Title: PPP1R1A – Protein phosphatase 1 regulatory inhibitor subunit 1A in Sus scrofa [F1SR48]

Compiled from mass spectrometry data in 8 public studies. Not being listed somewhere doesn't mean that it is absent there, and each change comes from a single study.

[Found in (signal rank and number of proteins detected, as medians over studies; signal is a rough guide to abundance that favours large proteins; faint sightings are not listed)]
skeletal muscle; no. 67 of 780 (1 study)
fermented sausage (Sus scrofa with Lactococcus lactis); no. 200 of 1900 (1 study)
skeletal muscle; no. 430 of 1900 (2 studies, 410 to 460)
liver; no. 1600 of 5600 (1 study)
cerebral cortex; no. 2000 of 4600 (1 study)
heart left ventricle; no. 1800 of 3500 (1 study)
caudate nucleus; no. 3000 of 5100 (1 study)

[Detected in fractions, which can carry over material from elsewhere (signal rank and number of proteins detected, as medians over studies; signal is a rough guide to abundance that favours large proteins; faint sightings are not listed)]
meat exudate, peptides below 10 kDa; no. 12 of 99 (1 study)

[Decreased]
storage at -2 C for 25 days vs fresh — exudate from pork longissimus lumborum muscle, peptides below 10 kDa — 29× (n=3)
storage at 4 C for 15 days vs fresh — exudate from pork longissimus lumborum muscle, peptides below 10 kDa — 9.3× (n=3)
storage at 25 C for 15 hours vs fresh — exudate from pork longissimus lumborum muscle, peptides below 10 kDa — 19× (n=3)
Duchenne muscular dystrophy model (DMD exon 52 deletion) vs wild type — skeletal muscle (tibialis cranialis) of 3.5-month-old pigs — 2.8× (n=3)